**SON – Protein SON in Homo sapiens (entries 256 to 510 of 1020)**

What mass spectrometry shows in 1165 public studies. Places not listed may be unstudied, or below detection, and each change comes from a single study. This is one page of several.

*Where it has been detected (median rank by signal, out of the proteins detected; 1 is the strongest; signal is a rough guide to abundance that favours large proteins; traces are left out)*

* iPSC-derived midbrain progenitor cells | #1200 of 6700 (1 study)
* urothelial tumor cells | #920 of 3700 (1 study)
* Panc 10.05 cells | #1100 of 5500 (1 study)
* HEL cells | #1100 of 5500 (1 study)
* EA.hy926 cells | #1300 of 7900 (2 studies, 1100 to 1600)
* JeKo-1 cells | #1100 of 5500 (1 study)
* T47D cells | #1000 of 4800 (7 studies, 450 to 1300)
* pericytes (Homo sapiens with Human immunodeficiency virus 1 with Severe acute respiratory syndrome coronavirus 2) | #1200 of 6500 (1 study)
* SUIT-2.028 cells | #640 of 1700 (1 study)
* Calu-3 cells (Homo sapiens with Severe acute respiratory syndrome coronavirus 2) | #1300 of 7400 (3 studies, 640 to 1400)
* thymus | #850 of 3100 (1 study)
* pluripotent stem cells | #1200 of 5600 (1 study)
* pluripotent stem cell-derived neurons | #990 of 4100 (1 study)
* MV4-11 cells | #1300 of 6700 (5 studies, 850 to 3100)
* HPB-ALL cells | #890 of 3200 (1 study)
* CCRF-CEM cells | #950 of 3600 (1 study)
* GAMG cells | #1300 of 7000 (2 studies, 1100 to 1600)
* midbrain organoids | #1200 of 6300 (1 study)
* SK-OV-3 cells | #980 of 3900 (5 studies, 780 to 2200)
* neural stem cells | #1400 of 8400 (2 studies, 1100 to 1800)
* hepatocyte-like cells | #900 of 3300 (1 study)
* naive T cells | #1200 of 5400 (1 study)
* KM12L4a cells | #1200 of 5600 (1 study)
* SW480 cells | #1300 of 6900 (7 studies, 660 to 2200)
* RD cells | #1400 of 7700 (2 studies, 870 to 1900)
* epidermal keratinocytes | #930 of 3400 (2 studies, 820 to 1000)
* kidney organoids | #990 of 3800 (2 studies, 750 to 1200)
* HPAC cells | #1200 of 6100 (1 study)
* induced neurons | #1300 of 6700 (4 studies, 120 to 2000)
* umbilical cord blood | #750 of 2200 (1 study)
* PNT1A cells | #1200 of 5300 (1 study)
* mesenchymal stem cells | #1300 of 6900 (2 studies)
* P12-ICHIKAWA cells | #930 of 3300 (1 study)
* A431/CCKBR cells | #960 of 3500 (1 study)
* hematopoietic stem cells | #950 of 3500 (1 study)
* A-498 cells | #1200 of 5300 (2 studies, 830 to 1500)
* small airway | #830 of 2600 (1 study)
* HBEC3-KT cells | #1100 of 4600 (1 study)
* spleen | #920 of 3200 (1 study)
* MDA-MB-231-LM2 cells | #1200 of 5600 (1 study)
* SiHa cells (Homo sapiens with Human papillomavirus type 16) | #1000 of 3900 (1 study)
* cancer-associated fibroblasts | #1300 of 6700 (2 studies, 470 to 2200)
* umbilical vein endothelial cells | #1200 of 5400 (5 studies, 1100 to 2300)
* LM3 cells | #1200 of 5300 (1 study)
* MFM223 and MDA-MB-231 cells | #1400 of 6900 (1 study)
* osteoblasts | #1400 of 7100 (1 study)
* Jurkat cells | #1300 of 5900 (18 studies, middle half 760 to 1800)
* DAOY cells | #1300 of 5900 (2 studies, 830 to 1700)
* HSB-2 cells | #950 of 3300 (1 study)
* ALL-SIL cells | #950 of 3300 (1 study)
* LS174T cells | #1100 of 4700 (2 studies, 1000 to 1300)
* cerebral organoids | #1300 of 5700 (8 studies, middle half 930 to 1800)
* iPSC-derived skeletal muscle cells | #570 of 1200 (1 study)
* hTERT RPE-1 cells | #1400 of 7100 (3 studies, 700 to 2200)
* LUHMES cells | #1200 of 4700 (2 studies, 1000 to 1300)
* OKF6/TERT1 cells | #1100 of 4100 (1 study)
* A375 cells | #1300 of 5900 (14 studies, middle half 990 to 1800)
* MEG-01 cells | #1400 of 7300 (2 studies, 1300 to 1600)
* PEER cells | #990 of 3400 (1 study)
* OVCAR-8 cells | #1400 of 6300 (2 studies, 480 to 2200)
* KARPAS-45 cells | #990 of 3400 (1 study)
* SW1463 cells | #1600 of 8600 (1 study)
* Ramos cells | #1300 of 5500 (4 studies, 850 to 1500)
* CD34+ bone marrow cells | #1100 of 4100 (1 study)
* BT-474 cells | #1300 of 5800 (4 studies, 880 to 1800)
* colon cancer cells | #1300 of 6100 (1 study)
* HFFF-TERT fibroblasts (Homo sapiens with human cytomegalovirus) | #1300 of 5800 (1 study)
* THP-1 macrophages | #1200 of 4800 (8 studies, middle half 880 to 1700)
* A549 cells (Homo sapiens with Human adenovirus C serotype 5) | #1300 of 5600 (1 study)
* C-28/I2 cells | #1100 of 3800 (1 study)
* PSN1 cells | #1600 of 8900 (1 study)
* astrocytes (Homo sapiens with Human immunodeficiency virus 1 with Severe acute respiratory syndrome coronavirus 2) | #1300 of 5600 (1 study)
* SK-MEL-2 cells | #1400 of 6600 (1 study)
* OMM2.3 cells | #1000 of 3300 (1 study)
* WM239A cells | #1500 of 7200 (1 study)
* MRC-5 cells | #1200 of 4700 (2 studies, 660 to 1700)
* HBLAK cells | #860 of 2400 (1 study)
* MOLT-16 cells | #1000 of 3400 (1 study)
* HPNE cells | #1200 of 4900 (1 study)
* U251 cells | #1300 of 5400 (3 studies, 950 to 1500)
* MelJuSo cells | #1300 of 5000 (2 studies, 1200 to 1300)
* A2780 cells | #1500 of 7300 (3 studies, 1200 to 1900)
* transplanted colon organoids | #1200 of 4700 (1 study)
* NBL-S cells | #1100 of 3900 (1 study)
* dermal microvascular endothelial cells | #1500 of 6700 (2 studies, 650 to 2300)
* U-87 MG cells | #1300 of 5200 (4 studies, 760 to 2100)
* MCF10A cells | #1200 of 4500 (10 studies, middle half 940 to 1700)
* AGS cells | #1300 of 5300 (3 studies, 1200 to 1800)
* intestine | #930 of 2600 (1 study)
* HFF-1 cells (Homo sapiens with Human betaherpesvirus 5) | #1300 of 5100 (1 study)
* NB4 cells | #1300 of 4900 (2 studies, 700 to 1900)
* astrocytes (Homo sapiens with Severe acute respiratory syndrome coronavirus 2) | #1400 of 5600 (1 study)
* HT-29 cells | #1600 of 7100 (6 studies, 360 to 2100)
* MCF-7 cells | #1300 of 4700 (27 studies, middle half 660 to 1800)
* WaGa cells (Homo sapiens with Merkel cell polyomavirus) | #1200 of 4200 (1 study)
* SK-N-SH cells | #1100 of 3300 (1 study)
* LNCaP cells | #1400 of 6000 (7 studies, 420 to 2100)
* PC-3 and PC-3M cells | #950 of 2600 (1 study)
* SW1710 cells | #940 of 2500 (1 study)
* iPSC-derived neurons | #1500 of 6800 (6 studies, 990 to 2400)
* glioblastoma stem cells | #1000 of 2900 (2 studies, 910 to 1100)
* limbal epithelial stem cells | #1200 of 4100 (1 study)
* adipose-derived stem cells | #1000 of 3100 (1 study)
* craniopharyngioma | #1100 of 3600 (1 study)
* iPSC-derived dopaminergic neurons | #1800 of 8800 (1 study)
* H1299 cells | #1600 of 7300 (3 studies, 1500 to 4200)
* A549 cells (Homo sapiens with Influenza A virus) | #1600 of 7100 (4 studies, 550 to 2100)
* SW480 and SW620 cells | #1100 of 3700 (1 study)
* low-grade serous ovarian carcinoma cell lines | #1400 of 5500 (1 study)
* A549 cells (Homo sapiens with Influenza B virus) | #1400 of 5300 (1 study)
* CHME3 cells | #1200 of 3800 (1 study)
* MDA-MB-231 cells | #1200 of 4100 (38 studies, middle half 730 to 1600)
* iPSC-derived myoblasts | #1400 of 5700 (1 study)
* ovarian carcinoma | #1300 of 4400 (1 study)
* MDA-MB-436 cells | #780 of 1600 (1 study)
* CD4+ CAR-T cells | #1400 of 5100 (1 study)
* luminal progenitor cells | #1500 of 5800 (1 study)
* OECM-1 cells | #1600 of 6700 (1 study)
* CuFi-5 cells | #1200 of 3700 (1 study)
* neurons | #1500 of 5800 (1 study)
* retinal pigment epithelium | #1600 of 7100 (1 study)
* EGI-1 cells | #1500 of 5800 (1 study)
* melanoma | #1700 of 7300 (3 studies, 1200 to 3400)
* RMG-1 cells | #990 of 2500 (1 study)
* prostate cancer organoids | #1700 of 7100 (1 study)
* A549 cells | #1600 of 6300 (26 studies, middle half 1200 to 2000)
* AML cells | #1500 of 5800 (4 studies, 450 to 1900)
* Huh1 cells | #1500 of 5900 (2 studies, 690 to 2300)
* SaOS-2 cells | #1500 of 5400 (2 studies, 720 to 2200)
* glioma stem cells | #1700 of 7000 (3 studies, 1400 to 4000)
* ovarian tumor | #1700 of 7300 (3 studies, 910 to 1800)
* SK-N-SH cells (Homo sapiens with Japanese encephalitis virus) | #1100 of 3200 (1 study)
* HLE-B3 cells | #1400 of 4600 (1 study)
* double-positive cells | #1500 of 5800 (1 study)
* imBMEP-A cells | #1200 of 3500 (1 study)
* HUVEC-CS cells | #1500 of 5900 (1 study)
* NCI-H660 cells | #2000 of 9500 (1 study)
* bone marrow leukemic blasts | #940 of 2200 (1 study)
* brain endothelial cells | #1900 of 8500 (1 study)
* breast tumor | #1400 of 4600 (5 studies, 800 to 1800)
* aortic endothelial cells | #1900 of 8600 (1 study)
* CD3+ T cells | #1100 of 3100 (1 study)
* kidney endothelial cells | #1900 of 8500 (1 study)
* coronary artery endothelial cells | #1400 of 4800 (2 studies, 1300 to 1500)
* olfactory neuroepithelial cells | #1100 of 2900 (1 study)
* brain microvascular endothelial cells | #1400 of 4900 (5 studies, 1300 to 2100)
* HFF-1 cells | #1700 of 7200 (2 studies, 1300 to 2100)
* pancreas | #1500 of 5400 (4 studies, 930 to 2500)
* pericytes | #1600 of 6500 (1 study)
* Panc-1 cells | #1600 of 6200 (6 studies, 420 to 2600)
* MO3.13 cells | #880 of 1800 (2 studies, 760 to 1000)
* SK-N-SH cells (Homo sapiens with West Nile virus) | #1200 of 3200 (1 study)
* iPSC-derived cortical neurons | #1500 of 5500 (2 studies, 1200 to 1900)
* MKL-1 cells (Homo sapiens with Merkel cell polyomavirus) | #1300 of 3900 (1 study)
* skeletal muscle organoids | #630 of 920 (1 study)
* MRC-5 cells (Homo sapiens with Simian adenovirus Y25 with Severe acute respiratory syndrome coronavirus 2) | #1600 of 5900 (1 study)
* HCCLM3 cells | #1600 of 5800 (1 study)
* PeTa cells | #1300 of 3700 (1 study)
* lung endothelial cells | #1900 of 8500 (1 study)
* SK-MEL-147 cells | #1900 of 8000 (1 study)
* myotubes | #1500 of 4800 (1 study)
* A1847 cells | #1400 of 4400 (1 study)
* synovial membrane | #1800 of 7000 (1 study)
* liver sinusoidal endothelial cells | #1800 of 6800 (1 study)
* kidney tubulointerstitium | #1700 of 6800 (1 study)
* HCT-15 cells | #1600 of 5900 (2 studies, 1300 to 1900)
* C1R cells | #1000 of 2200 (1 study)
* triple-negative breast cancer cells | #1000 of 2300 (1 study)
* trophoblast stem cells | #1500 of 5200 (2 studies, 1400 to 1700)
* NT2-D1 cells | #1500 of 4800 (1 study)
* NLF cells | #1300 of 3600 (1 study)
* skin-derived mast cells | #1400 of 4100 (1 study)
* enteroids | #1700 of 6300 (1 study)
* pancreatic tumor | #2000 of 8200 (2 studies, 1500 to 2400)
* KM12SM cells | #1800 of 6700 (1 study)
* PC-3 cells | #1700 of 6400 (9 studies, middle half 1300 to 2400)
* induced regulatory T cells | #1300 of 3500 (1 study)
* NCI-H838 cells | #1200 of 3100 (1 study)
* SUP-T1 cells | #1100 of 2700 (2 studies, 910 to 1300)
* H441 cells | #1900 of 7600 (3 studies, 330 to 2200)
* bone marrow plasma cells | #1500 of 4900 (2 studies, 400 to 2600)
* BLM cells | #1900 of 7700 (1 study)
* activated CD4+ T cells | #1300 of 3400 (1 study)
* HD-MB03 cells | #1400 of 4300 (2 studies, 1400 to 1500)
* dermal lymphatic endothelial cells | #1500 of 4600 (1 study)
* A549 cells (Homo sapiens with Severe acute respiratory syndrome coronavirus 2) | #1500 of 4500 (3 studies, 980 to 2200)
* OCI-AML3 cells | #1400 of 4100 (3 studies, 770 to 1700)
* NUGC cells | #1000 of 2200 (1 study)
* 22Rv1 cells | #1600 of 5100 (9 studies, middle half 1100 to 2000)
* brain organoids (Homo sapiens with Oropouche virus) | #1600 of 5200 (1 study)
* MOLM-13 cells | #1500 of 4800 (4 studies, 1000 to 2000)
* monocytes | #1300 of 3400 (2 studies, 1100 to 1500)
* stem cell-derived islets | #1500 of 4700 (1 study)
* SW48 cells | #1300 of 3400 (1 study)
* granulosa cells | #1500 of 4600 (3 studies, 1400 to 2100)
* iPSC-derived cardiomyocytes | #1700 of 6000 (7 studies, 840 to 3100)
* colorectal cancer organoids | #1800 of 6200 (3 studies, 500 to 2100)
* 143B cells | #1500 of 4500 (1 study)
* KM12C cells | #1900 of 6800 (1 study)
* induced hepatocytes | #1700 of 5900 (1 study)
* cholangiocytes | #2000 of 7500 (1 study)
* tonsil | #1600 of 5000 (1 study)
* ChiPS4 cells | #1400 of 3900 (1 study)
* pleura | #1700 of 5500 (1 study)
* patient-derived glioblastoma cells | #1500 of 4100 (1 study)
* HMy2.C1R cells | #2000 of 7700 (1 study)
* endothelial colony forming cells | #2100 of 8300 (1 study)
* bronchial epithelial cells | #1600 of 4600 (2 studies, 680 to 2500)
* A375R cells | #1700 of 5600 (1 study)
* N/TERT keratinocytes | #1600 of 4700 (1 study)
* peripheral blood leukocytes | #1500 of 4100 (1 study)
* colon goblet cells | #1900 of 6800 (1 study)
* SEM cells | #2100 of 8100 (1 study)
* thoracic aorta | #1900 of 6800 (1 study)
* T24 cells | #1600 of 4400 (4 studies, 1200 to 2000)
* regulatory T cells | #1300 of 3100 (1 study)
* astrocytes | #1500 of 4000 (3 studies, 1200 to 1600)
* HUVEC | #1900 of 6500 (5 studies, 1400 to 2400)
* blood outgrowth endothelial cells | #2200 of 8300 (1 study)
* liver endothelial cells | #2200 of 8400 (1 study)
* LN-18 cells | #1100 of 2300 (1 study)
* iPSC-derived endothelial cells | #2000 of 6700 (1 study)
* H1975 cells | #1300 of 3000 (1 study)
* cardiac endothelial cells | #2200 of 8400 (1 study)
* exocrine pancreas | #1900 of 5800 (2 studies, 1400 to 2300)
* B cells | #1300 of 2900 (3 studies, 340 to 1900)
* ECRF24 cells | #1400 of 3300 (1 study)
* HGEK-16 gingival keratinocytes | #1400 of 3100 (1 study)
* conventional CD4+ T cells | #1300 of 3000 (1 study)
* OCI-AML2 cells | #1800 of 5200 (2 studies, 770 to 2800)
* lung | #1800 of 5300 (6 studies, 1600 to 3900)
* NCI-H1975 cells | #1800 of 5500 (2 studies, 1300 to 2300)
* intestinal organoid monolayers (Homo sapiens with microbial community) | #2000 of 6300 (1 study)
* THP-1 cells (Homo sapiens with Mycobacterium marinum) | #1400 of 3100 (1 study)
* esophagus | #1900 of 5800 (3 studies, 1700 to 2000)
* HCA2 fibroblasts | #1100 of 2000 (1 study)
* A549-ACE2 cells (Homo sapiens with Severe acute respiratory syndrome-related coronavirus) | #1900 of 5700 (1 study)
* Capan-2 cells | #1500 of 3700 (2 studies, 1400 to 1700)
* intestinal epithelial cell monolayers | #1800 of 5500 (1 study)
* MKN cells | #1200 of 2200 (1 study)
* synovial fibroblasts | #1600 of 4100 (2 studies, 1200 to 2000)
* OMM2.5 cells | #1400 of 3400 (1 study)
* iPSC-derived cardiomyocyte differentiation culture | #1700 of 4400 (1 study)
* RPE1 cells | #1600 of 3800 (4 studies, 1100 to 2200)
* lung airway cells | #980 of 1500 (1 study)
* colorectal tumor | #1800 of 5100 (4 studies, 1200 to 2400)
* epidermis | #1300 of 2400 (2 studies, 1100 to 1400)
* kidney tubules | #1800 of 5000 (1 study)
* RPTEC/TERT1 cells | #1500 of 3300 (2 studies, 1300 to 1700)
* SUIT-2 cells | #1200 of 2300 (2 studies, 1100 to 1400)
* EBC-1 cells | #2200 of 7100 (1 study)
* 786-O cells | #1100 of 1900 (2 studies, 910 to 1400)
* monocyte-derived macrophages | #2000 of 5700 (7 studies, 800 to 4100)
* HFE cells | #1100 of 1700 (1 study)
* oral squamous cell carcinoma | #1800 of 4600 (1 study)